Protein abundance in Chinese hamster ovary CHO-K1 cells given a buffer-only control treatment [1-342 of 5473]

CHO-K1 cells, a long-established Chinese hamster ovary line, were serum-starved for four hours and then exposed for four hours to the vehicle used for a Salmonella toxin, phosphate-buffered saline with 5% glycerol. Whole-cell lysates were digested and measured by label-free data-independent acquisition mass spectrometry, so this page serves as the untreated baseline of the cultured cells.

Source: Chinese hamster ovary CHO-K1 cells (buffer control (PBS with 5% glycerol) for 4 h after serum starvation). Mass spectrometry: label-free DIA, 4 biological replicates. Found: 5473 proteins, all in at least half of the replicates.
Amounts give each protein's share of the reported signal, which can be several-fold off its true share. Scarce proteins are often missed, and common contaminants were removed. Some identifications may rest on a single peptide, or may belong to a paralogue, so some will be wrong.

Rank	Gene	Accession	Protein name	Amount (%)
1	Actb	G3GVD0	Actin, beta	4.6
2	I79_009935	G3HH39	Elongation factor 1-alpha 1	3.1
3	I79_008702	G3HDT6	Histone H2A type 1	2.4
4	I79_012828	G3HPV7	Histone H4	1.8
5	I79_019110	G3I6I6	Tubulin alpha chain	1.5
6	I79_000461	G3GSD8	glyceraldehyde-3-phosphate dehydrogenase (phosphorylating)	1.4
7	Vim	G3HHR3	Vimentin	1.3
8	I79_001749	G3GVL0	Ubiquitin	0.9
9	I79_011887	G3HMD1	Glyceraldehyde-3-phosphate dehydrogenase	0.86
10	I79_021800	G3IDL7	Heat shock cognate 71 kDa protein	0.8
11	H671_1g3330	G3HQP8	Tubulin beta chain	0.76
12	I79_004665	G3H354	Heat shock protein HSP 90-alpha	0.75
13	I79_004880	G3H3Q1	Pyruvate kinase	0.74
14	LOC100773511	G3HIQ1	Peptidyl-prolyl cis-trans isomerase	0.72
15	I79_022113	G3IEG6	Tubulin beta chain	0.71
16	LOC100752904	G3HDU1	H1.2 linker histone, cluster member	0.63
17	I79_008088	G3HC84	Heat shock protein HSP 90-beta	0.62
18	I79_021654	G3ID81	Beta-actin-like protein 2	0.6
19	Hsp90b1	G3HQM6	Endoplasmin	0.6
20	I79_017344	G3I1S5	glyceraldehyde-3-phosphate dehydrogenase (phosphorylating)	0.57
21	H1-1	G3HDU9	H1.1 linker histone, cluster member	0.57
22	I79_018277	G3I4A0	Actin, gamma-enteric smooth muscle	0.51
23	HSPA5	G3I8R9	Endoplasmic reticulum chaperone BiP	0.49
24	I79_020676	G3IAQ0	phosphopyruvate hydratase	0.46
25	I79_002954	G3GYP9	Peroxiredoxin-1	0.45
26	Cfl1	G3IDM2	Cofilin 1, non-muscle	0.45
27	I79_017480	G3I255	L-lactate dehydrogenase	0.42
28	LOC100765627	G3HBD3	Nucleoside diphosphate kinase	0.42
29	I79_013848	G3HSL4	Elongation factor 2	0.41
30	I79_022974	G3IGQ3	Heat shock cognate 71 kDa protein	0.38
31	I79_004411	G3H2J8	Heterogeneous nuclear ribonucleoproteins A2/B1	0.37
32	I79_019246	G3I6W8	Small ribosomal subunit protein uS13	0.36
33	I79_022682	G3IG05	Annexin	0.36
34	I79_022299	G3IEY9	14-3-3 protein theta	0.35
35	I79_002748	G3GY75	RNA helicase	0.34
36	I79_022400	G3IF80	Nucleolin	0.33
37	Arhgdia	G3GXB0	Rho GDP-dissociation inhibitor 1	0.31
38	LOC100753142	G3HYJ8	10 kDa heat shock protein, mitochondrial	0.3
39	I79_008041	G3HC01	Tropomyosin alpha-3 chain	0.3
40	Rplp2	G3I3H2	Large ribosomal subunit protein P2	0.3
41	I79_013226	G3HQX0	40S ribosomal protein SA	0.29
42	I79_020113	G3I979	40S ribosomal protein S25	0.29
43	Aldoa	G3I4H6	Fructose-bisphosphate aldolase	0.29
44	I79_026021	G3IPU3	14-3-3 protein epsilon	0.28
45	I79_004246	G3H278	60S ribosomal protein L6	0.28
46	I79_011006	G3HK00	Small ribosomal subunit protein RACK1	0.27
47	I79_017043	G3I100	60S ribosomal protein L27	0.27
48	I79_021990	G3IE48	Elongation factor 1-gamma	0.26
49	LOC100770067	G3HP89	GTP-binding nuclear protein Ran	0.26
50	I79_011398	G3HL13	60 kDa heat shock protein, mitochondrial	0.26
51	I79_021716	G3IDD9	40S ribosomal protein S3	0.26
52	I79_022927	G3IGL0	Putative heterogeneous nuclear ribonucleoprotein A1-like protein 3	0.26
53	Anxa1	G3I5L3	Annexin	0.25
54	I79_016749	G3I072	Elongation factor 1-gamma	0.25
55	I79_003765	G3H0U6	Protein disulfide-isomerase A3	0.25
56	I79_007616	G3HB04	Protein disulfide-isomerase A6	0.24
57	Rdx	G3HFP1	Radixin	0.23
58	I79_008601	G3HDL6	Elongation factor 1-beta	0.23
59	I79_020709	G3IAS8	Heterogeneous nuclear ribonucleoprotein K	0.22
60	I79_016750	G3I073	Elongation factor 1-gamma	0.22
61	H671_5g15079	G3HF33	60S acidic ribosomal protein P1	0.22
62	H671_3g9525	G3HCX8	Calreticulin	0.22
63	I79_003466	G3H018	Small ribosomal subunit protein uS13	0.22
64	Pebp1	G3GU60	Phosphatidylethanolamine-binding protein 1	0.21
65	Rpl27a	G3I3W6	Large ribosomal subunit protein uL15	0.2
66	Rps28	G3I5R2	Small ribosomal subunit protein eS28	0.2
67	Tagln2	G3H7Z2	Transgelin	0.2
68	I79_018721	G3I5H3	Elongation factor 1-delta	0.2
69	I79_009616	G3HG95	Lamin-A/C	0.2
70	I79_016448	G3HZE7	Heat shock 70 kDa protein 1L	0.2
71	I79_004215	G3H215	40S ribosomal protein SA	0.2
72	Rps8	G3GYR9	40S ribosomal protein S8	0.19
73	I79_017147	G3I196	Large ribosomal subunit protein eL14	0.19
74	I79_022277	G3IEX2	Nuclease-sensitive element-binding protein 1	0.18
75	I79_006206	G3H777	ADP/ATP translocase	0.18
76	I79_013472	G3HRM8	Nascent polypeptide-associated complex subunit alpha, muscle-specific form	0.18
77	I79_016627	G3HZW3	60S ribosomal protein L18	0.18
78	Rpl11	G3HMV2	Large ribosomal subunit protein uL5	0.18
79	I79_013474	G3HRN0	ATP synthase subunit beta	0.18
80	I79_000212	G3GRR8	60S ribosomal protein L13	0.17
81	I79_004125	G3H1U2	Heterogeneous nuclear ribonucleoprotein A3	0.17
82	Ddx5	G3HCT4	Probable ATP-dependent RNA helicase DDX5	0.17
83	I79_008649	G3HDR3	T-complex protein 1 subunit delta	0.17
84	I79_000987	G3GTK2	60S ribosomal protein L12	0.17
85	I79_006363	G3H7M8	Heterogeneous nuclear ribonucleoprotein U	0.17
86	Cct3	G3HG83	T-complex protein 1 subunit gamma	0.16
87	Eef1a2	G3HGY8	Elongation factor 1-alpha	0.16
88	I79_017672	G3I2N1	Solute carrier family 25 member 3	0.16
89	I79_011744	G3HM00	Large ribosomal subunit protein eL27	0.16
90	I79_017563	G3I2D3	Small ribosomal subunit protein uS10	0.16
91	LOC100769775	G3HMS8	Large ribosomal subunit protein uL22	0.15
92	I79_018157	G3I3Y6	Glutathione S-transferase	0.15
93	I79_008982	G3HEJ8	ADP/ATP translocase	0.15
94	I79_011923	G3HMG1	Small ribosomal subunit protein uS15	0.15
95	Tuba4a	G3HWE9	Tubulin alpha chain	0.15
96	I79_000194	G3GRQ1	Tubulin beta-3 chain	0.15
97	I79_020971	G3IBF1	Nucleophosmin	0.15
98	I79_017852	G3I351	Small ribosomal subunit protein uS4	0.15
99	I79_000778	G3GT05	T-complex protein 1 subunit theta	0.15
100	I79_012006	G3HMN7	Prothymosin alpha	0.15
101	I79_012931	G3HQ39	Large ribosomal subunit protein uL23	0.14
102	I79_003068	G3GZ17	60S ribosomal protein L7	0.14
103	Tkt	G3GUU5	Transketolase	0.14
104	I79_006744	G3H8N4	Lactase-like protein	0.14
105	I79_024805	G3ILN5	Reticulocalbin-3	0.14
106	I79_015556	G3HX39	Phosphoglycerate kinase	0.14
107	I79_012334	G3HNJ6	Large ribosomal subunit protein uL18	0.14
108	I79_011260	G3HKN1	Protein SET	0.13
109	Ppib	G3H533	Peptidyl-prolyl cis-trans isomerase	0.13
110	I79_010618	G3HIY6	40S ribosomal protein S19	0.13
111	I79_007777	G3HBE9	Leucine-rich repeat-containing protein 59	0.13
112	LOC100774845	G3H2T4	Histone H2B	0.13
113	Tubb4a	G3HCL2	Tubulin beta chain	0.13
114	I79_008693	G3HDS7	Histone H1.3	0.13
115	I79_021710	G3IDD4	Serpin H1	0.13
116	I79_012486	G3HNY5	Phosphoglycerate kinase	0.13
117	I79_007391	G3HAE2	ATP synthase subunit alpha, mitochondrial	0.13
118	I79_023761	G3IIT5	Nucleosome assembly protein 1-like 4	0.13
119	H671_8g19533	G3HYB7	T-complex protein 1 subunit eta	0.13
120	I79_002087	G3GWG3	High mobility group protein B1	0.13
121	Arf3	G3I6J4	ADP-ribosylation factor	0.12
122	Eif5a2	G3I948	Eukaryotic translation initiation factor 5A	0.12
123	Ddx17	G3IJD1	RNA helicase	0.12
124	I79_003714	G3H0Q0	40S ribosomal protein S6	0.12
125	Cct2	G3HZ42	T-complex protein 1 subunit beta	0.12
126	Rps15a	G3IKE2	Small ribosomal subunit protein uS8	0.12
127	Uba1	G3IBG3	Ubiquitin-like modifier-activating enzyme 1	0.12
128	Eno2	G3GUQ0	phosphopyruvate hydratase	0.12
129	Anxa5	G3I5A4	Annexin	0.12
130	I79_014020	G3HT18	Nucleosome assembly protein 1-like 1	0.12
131	Ddx3x	G3GSH5	RNA helicase	0.12
132	I79_001228	G3GU76	Large ribosomal subunit protein uL10	0.12
133	I79_003415	G3GZW8	phosphoglycerate mutase (2,3-diphosphoglycerate-dependent)	0.12
134	Atic	G3I1V4	Bifunctional purine biosynthesis protein ATIC	0.12
135	Ywhaz	G3HKZ1	14-3-3 protein zeta/delta	0.12
136	Rps2	G3HBP8	Small ribosomal subunit protein uS5	0.11
137	Myl6	G3HRQ4	Myosin light polypeptide 6	0.11
138	Akr1b1	G3HH30	Aldo-keto reductase family 1 member B	0.11
139	I79_010482	G3HIL0	Triosephosphate isomerase	0.11
140	I79_013121	G3HQL6	Thioredoxin reductase 1, cytoplasmic	0.11
141	Pa2g4	G3HRK0	Proliferation-associated 2G4	0.11
142	Rpl15	G3H1F4	Ribosomal protein L15	0.11
143	I79_019367	G3I782	Heterogeneous nuclear ribonucleoprotein D0	0.11
144	I79_016857	G3I0H2	Small ribosomal subunit protein eS4	0.11
145	Rps21	G3HGW7	40S ribosomal protein S21	0.11
146	I79_023445	G3IHY5	6-phosphogluconate dehydrogenase, decarboxylating	0.11
147	I79_013631	G3HS06	Small ribosomal subunit protein eS10	0.1
148	I79_006739	G3H8N3	Large ribosomal subunit protein uL4	0.1
149	S100a5	G3HC31	Protein S100	0.1
150	I79_002702	G3GY47	60S ribosomal protein L26	0.1
151	I79_012577	G3HP71	Heterogeneous nuclear ribonucleoprotein H	0.1
152	I79_004057	G3H1K9	Alpha-actinin-1	0.1
153	I79_002027	G3IMV1	Small ribosomal subunit protein eS6	0.1
154	I79_009786	G3HGP6	T-complex protein 1 subunit alpha	0.1
155	I79_020332	G3I9S3	60S ribosomal protein L7a	0.1
156	Mthfd1	G3H4Z5	C-1-tetrahydrofolate synthase, cytoplasmic	0.1
157	Eif2s1	G3H1M4	Eukaryotic translation initiation factor 2 subunit 1	0.1
158	Rpl31	G3HHK3	Large ribosomal subunit protein eL31	0.1
159	Mdh1	G3HDQ2	Malate dehydrogenase	0.1
160	I79_021027	G3IBK2	Filamin-A	0.1
161	LOC100771117	G3HMJ8	Large ribosomal subunit protein uL30	0.1
162	LOC100773835	G3IA94	Myosin regulatory light chain 12B	0.099
163	Tmem109	G3IE05	Transmembrane protein 109	0.099
164	I79_002199	G3GWR8	Proteasome subunit alpha type-7	0.099
165	I79_012144	G3HN14	GPI ethanolamine phosphate transferase 3	0.097
166	Cct6a	G3I2M1	Chaperonin containing TCP1 subunit 6A	0.097
167	I79_004352	G3H2E2	Heterogeneous nuclear ribonucleoprotein A/B	0.096
168	I79_010782	G3HJD8	Small ribosomal subunit protein uS9	0.095
169	I79_012448	G3HNV4	Triosephosphate isomerase	0.095
170	I79_009139	G3HEZ0	Stress-70 protein, mitochondrial	0.095
171	I79_023145	G3IH63	Myosin-9	0.094
172	Hnrnpr	G3HIP2	Heterogeneous nuclear ribonucleoprotein R	0.094
173	I79_008391	G3HD18	ATP-dependent RNA helicase DDX39	0.093
174	Shmt2	G3HW36	Serine hydroxymethyltransferase	0.093
175	Eif6	G3HAQ2	Eukaryotic translation initiation factor 6	0.092
176	Rps3a	G3HKG8	Small ribosomal subunit protein eS1	0.092
177	I79_000779	G3GT06	T-complex protein 1 subunit theta	0.091
178	I79_008220	G3HCK9	Far upstream element-binding protein 2	0.09
179	Got2	G3I2Y1	Aspartate aminotransferase	0.09
180	I79_003570	G3H0B5	Isocitrate dehydrogenase	0.089
181	I79_017678	G3I2N4	Lamina-associated polypeptide 2, isoforms alpha/zeta	0.089
182	I79_016187	G3HYP6	Nuclear migration protein nudC	0.089
183	Clic1	G3HZF4	Chloride intracellular channel protein	0.088
184	I79_025636	G3INU6	UDP-glucose 6-dehydrogenase	0.088
185	I79_023931	G3IJ98	Heterogeneous nuclear ribonucleoprotein A3	0.088
186	I79_012386	G3HNP4	rRNA 2'-O-methyltransferase fibrillarin	0.088
187	I79_019955	G3I8S7	Polyadenylate-binding protein	0.086
188	LOC113836650	G3HBR8	Hemoglobin subunit alpha	0.086
189	Rab7a	G3HID1	Ras-related protein Rab-7a	0.086
190	I79_019739	G3I877	Stress-induced-phosphoprotein 1	0.086
191	I79_013714	G3HS88	Ubiquitin-conjugating enzyme E2 N	0.085
192	Nsfl1c	G3H6Y6	NSFL1 cofactor p47	0.084
193	Hsd17b10	G3H7U0	3-hydroxyacyl-CoA dehydrogenase type-2	0.084
194	Lgals1	G3I4Z7	Galectin	0.084
195	I79_003042	G3GYZ1	CD44 antigen	0.084
196	I79_000157	G3GRK8	HECT-type E3 ubiquitin transferase	0.084
197	MTAP	G3I0I7	S-methyl-5'-thioadenosine phosphorylase	0.083
198	I79_024941	G3IM13	Calmodulin	0.083
199	Cct5	G3H7K5	T-complex protein 1 subunit epsilon	0.082
200	Ddost	G3H9T1	Dolichyl-diphosphooligosaccharide--protein glycosyltransferase 48 kDa subunit	0.082
201	I79_005692	G3H5V0	Importin subunit beta-1	0.082
202	Ezr	G3HWC3	Ezrin	0.081
203	Kars1	G3I4N3	Lysine--tRNA ligase	0.081
204	I79_006060	G3H6U1	RNA helicase	0.081
205	I79_012485	G3HNY4	Phosphoglycerate kinase	0.08
206	LOC100765914	G3HBD4	Nucleoside diphosphate kinase	0.079
207	I79_013806	G3HSH4	Large ribosomal subunit protein eL24	0.079
208	Rpn1	G3HID0	Dolichyl-diphosphooligosaccharide--protein glycosyltransferase subunit 1	0.079
209	I79_002399	G3GXA9	protein disulfide-isomerase	0.079
210	Phgdh	G3HP75	D-3-phosphoglycerate dehydrogenase	0.078
211	I79_017700	G3I2Q7	Transcription intermediary factor 1-beta	0.078
212	I79_019776	G3I8B3	TATA-binding protein-associated factor 2N	0.078
213	Phb	G3HJP6	Prohibitin	0.078
214	Rab5c	G3HLW5	RAB5C, member RAS oncogene family	0.077
215	I79_002401	G3GXB1	THO complex subunit 4	0.075
216	I79_017443	G3I220	Cytoskeleton-associated protein 4	0.075
217	I79_016670	G3I003	60S ribosomal protein L13a	0.074
218	I79_011747	G3HM03	Synaptic vesicle membrane protein VAT-1-like	0.074
219	I79_022093	G3IEE6	Spermidine synthase	0.074
220	I79_021698	G3IDC2	Heat shock cognate 71 kDa protein	0.074
221	I79_020107	G3I973	Hypoxia up-regulated protein 1	0.074
222	I79_014791	G3HV18	Large ribosomal subunit protein uL11	0.074
223	I79_016844	G3I0F9	60S ribosomal protein L7a	0.074
224	Ganab	G3I064	Neutral alpha-glucosidase AB	0.074
225	Srsf1	F7J0L2	Serine/arginine-rich splicing factor 1	0.073
226	Rps11	G3I004	Small ribosomal subunit protein uS17	0.073
227	I79_013666	G3HS40	H-2 class II histocompatibility antigen gamma chain	0.072
228	Cndp2	G3I692	Cytosolic non-specific dipeptidase	0.072
229	I79_018788	G3I5N5	DNA topoisomerase 2	0.071
230	I79_018809	G3I5Q4	Heterogeneous nuclear ribonucleoprotein M	0.071
231	Gsr	G3H609	glutathione-disulfide reductase	0.071
232	Eif2s3	G3HQ45	protein-synthesizing GTPase	0.071
233	I79_013537	G3HRR5	ELAV-like protein	0.07
234	I79_015376	G3HWJ3	Plectin	0.07
235	Ahcy	G3HAN8	Adenosylhomocysteinase	0.069
236	Dad1	G3HRC5	Dolichyl-diphosphooligosaccharide--protein glycosyltransferase subunit DAD1	0.069
237	LOC100771164	G3IHE5	GTP-binding nuclear protein Ran	0.069
238	Rap1a	G3IBI0	small monomeric GTPase	0.068
239	I79_012213	G3HN77	Polyadenylate-binding protein 4	0.068
240	Eif2s2	G3HAN5	Eukaryotic translation initiation factor 2 subunit 2	0.068
241	I79_005710	G3H5W5	LIM and SH3 domain protein 1	0.068
242	I79_006244	G3H7B3	Galectin	0.068
243	I79_002619	G3GXX4	Dolichyl-diphosphooligosaccharide--protein glycosyltransferase subunit 2	0.066
244	I79_009086	G3HET8	Ubiquitin-conjugating enzyme E2 variant 1	0.066
245	I79_010528	G3HIQ3	Activated RNA polymerase II transcriptional coactivator p15	0.066
246	Vdac2	G3GWR2	Non-selective voltage-gated ion channel VDAC2	0.066
247	I79_022281	G3IEX6	Rootletin	0.065
248	I79_007263	G3HA23	Malate dehydrogenase	0.064
249	Hnrnpc	G3HWP9	Heterogeneous nuclear ribonucleoprotein C-like 1-like isoform 5	0.064
250	ICAM1	Q9ERF7	Intercellular adhesion molecule 1	0.064
251	Rhoc	G3IDS4	Ras homolog family member C	0.064
252	Rpl8	G3IN18	Large ribosomal subunit protein uL2	0.064
253	I79_021963	G3IE21	Aldose reductase-related protein 2	0.064
254	H671_6g15793	G3IH35	Plasminogen activator inhibitor 1 RNA-binding protein	0.063
255	I79_022646	G3IFX1	Succinate dehydrogenase [ubiquinone] flavoprotein subunit, mitochondrial	0.063
256	Prmt1	G3IHC7	type I protein arginine methyltransferase	0.063
257	Srsf5	G3H1N7	Serine and arginine-rich splicing factor 5	0.063
258	Syncrip	G3GTB7	Heterogeneous nuclear ribonucleoprotein Q	0.063
259	I79_003116	G3GZ85	Staphylococcal nuclease domain-containing protein	0.063
260	I79_003123	G3GZ90	Calumenin	0.063
261	I79_009897	G3HH02	Uncharacterized protein C20orf135-like	0.062
262	Rpl23	G3H5W4	Large ribosomal subunit protein uL14	0.062
263	I79_000386	G3GS73	Heterogeneous nuclear ribonucleoprotein A3-like 1	0.061
264	I79_024324	G3IKC3	glutathione transferase	0.061
265	H671_1g1205	G3HQH8	Tubulin alpha-1C chain	0.061
266	Fasn	G3GXD7	Fatty acid synthase	0.06
267	I79_006047	G3H6S8	inorganic diphosphatase	0.06
268	Aco2	G3II47	Aconitate hydratase, mitochondrial	0.06
269	I79_012132	G3HN02	Talin-1	0.06
270	Itgb1	G3HZ55	Integrin beta	0.06
271	I79_026192	G3IQ91	Vesicle-fusing ATPase	0.059
272	I79_010729	G3HJ89	Clathrin heavy chain	0.059
273	Ewsr1	G3HP03	RNA-binding protein EWS	0.059
274	I79_012433	G3HNT9	Proteasome subunit beta type-1	0.059
275	I79_001650	G3GVB5	Ras-related C3 botulinum toxin substrate 1	0.059
276	Rsl1d1	G3GWL7	Ribosomal L1 domain containing 1	0.059
277	LOC100752761	G3HKD6	Histone-binding protein RBBP7	0.058
278	I79_013731	G3HSA2	Myb-binding protein 1A	0.058
279	Pdia4	G3IDT6	Protein disulfide-isomerase A4	0.058
280	Cse1l	G3HES3	Exportin-2	0.058
281	I79_000383	G3GS70	Importin-5	0.058
282	I79_001428	G3GUQ6	Prohibitin-2	0.058
283	Gss	G3HAP7	Glutathione synthetase	0.058
284	Rab11b	G3I5Q9	RAB11B, member RAS oncogene family	0.057
285	I79_014816	G3HV39	Poly(RC)-binding protein 2	0.057
286	Cat	G3GYY6	Catalase	0.057
287	LOC100773531	G3I0D8	NADH-cytochrome b5 reductase	0.057
288	I79_003354	G3GZQ9	DNA helicase	0.057
289	I79_025997	G3IPS2	Vesicle-fusing ATPase	0.057
290	I79_006109	G3H6Y5	peptidylprolyl isomerase	0.056
291	Got1	G3GZZ0	Aspartate aminotransferase	0.055
292	Arpc4	G3GX96	Actin-related protein 2/3 complex subunit 4	0.054
293	I79_001345	G3GUI3	peptidylprolyl isomerase	0.054
294	I79_002180	G3GWQ1	Vinculin	0.054
295	I79_002670	G3GY17	Cullin-associated NEDD8-dissociated protein 1	0.054
296	I79_018582	G3I539	Hsc70-interacting protein	0.054
297	I79_010870	G3HJM2	Glycyl-tRNA synthetase	0.053
298	Mcm5	G3IAI5	DNA replication licensing factor MCM5	0.053
299	I79_014432	G3HU28	F-actin-capping protein subunit beta	0.053
300	Aifm1	G3H3X1	Apoptosis-inducing factor 1	0.053
301	I79_009045	G3HEQ3	Ran-specific GTPase-activating protein	0.053
302	I79_024914	G3ILY8	sn-1-specific diacylglycerol lipase ABHD11	0.053
303	Cavin1	G3HLX0	Caveolae associated 1	0.053
304	I79_015922	G3HY23	Small nuclear ribonucleoprotein Sm D3	0.053
305	Trap1	G3I027	Heat shock protein 75 kDa, mitochondrial	0.053
306	Canx	G3HP69	Calnexin	0.053
307	AKR1A1	O70473	Aldo-keto reductase family 1 member A1	0.053
308	I79_013994	G3HSZ4	Splicing factor, arginine/serine-rich 7	0.053
309	I79_015397	G3HWN6	DNA topoisomerase I	0.053
310	I79_017931	G3I3C7	Probable inactive allantoicase	0.052
311	Rpl9	G3ILP4	Large ribosomal subunit protein uL6	0.052
312	Psma1	G3HSE4	Proteasome subunit alpha type	0.052
313	I79_003356	G3GZR1	Aspartate--tRNA ligase, cytoplasmic	0.052
314	I79_011700	G3HLV6	ATP-citrate synthase	0.052
315	I79_019488	G3I7J6	Non-POU domain-containing octamer-binding protein	0.052
316	I79_021855	G3IDS2	F-actin-capping protein subunit alpha	0.052
317	Aars1	G3IG23	Alanine--tRNA ligase	0.051
318	I79_003894	G3H170	Drebrin	0.051
319	I79_007174	G3H9U3	Splicing factor, proline-and glutamine-rich	0.051
320	I79_022353	G3IF40	Carbonyl reductase (NADPH)	0.051
321	Sf3b3	G3HAF4	Splicing factor 3B subunit 3	0.051
322	Psme3	G3HLZ2	Proteasome activator complex subunit 3	0.051
323	Sh3bgrl	G3I1P5	SH3 domain-binding glutamic acid-rich-like protein	0.051
324	I79_005851	G3H697	Glucosidase 2 subunit beta	0.051
325	Mcm2	G3H7V9	DNA replication licensing factor MCM2	0.051
326	I79_008044	G3HC03	40S ribosomal protein S27	0.051
327	LOC100770670	G3GRW1	Cytochrome c oxidase subunit 4	0.051
328	Tufm	G3I7M2	Elongation factor Tu	0.05
329	I79_024382	G3IKH9	phosphoserine transaminase	0.05
330	I79_010702	G3HJ68	Heterogeneous nuclear ribonucleoprotein M	0.05
331	I79_004135	G3H1V1	60S ribosomal protein L21	0.05
332	I79_004334	G3H2C6	Non-selective voltage-gated ion channel VDAC1	0.049
333	Ahsa1	G3H638	AHA1, activator of heat shock protein ATPase 1	0.049
334	IMPDH2	P12269	Inosine-5'-monophosphate dehydrogenase 2	0.049
335	Tuba8	G3HQ80	Tubulin alpha chain	0.049
336	Mthfd1l	G3GU10	formate--tetrahydrofolate ligase	0.049
337	Eif4g1	G3I306	Eukaryotic translation initiation factor 4 gamma 1	0.049
338	Hdlbp	G3H4V0	Vigilin	0.049
339	I79_022378	G3IF62	Ras GTPase-activating-like protein IQGAP1	0.049
340	I79_008472	G3HD93	Cancer-associated gene 1 protein-like	0.049
341	Fkbp9	G3HMQ0	peptidylprolyl isomerase	0.049
342	Taldo1	G3I3G8	Transaldolase	0.048

The most abundant proteins are those expected of a proliferating cultured cell: actin, tubulins, vimentin, elongation factors, histones, and glycolytic enzymes such as GAPDH, pyruvate kinase, enolase and lactate dehydrogenase. HSP70- and HSP90-family chaperones and the ER chaperones BiP and endoplasmin also rank high.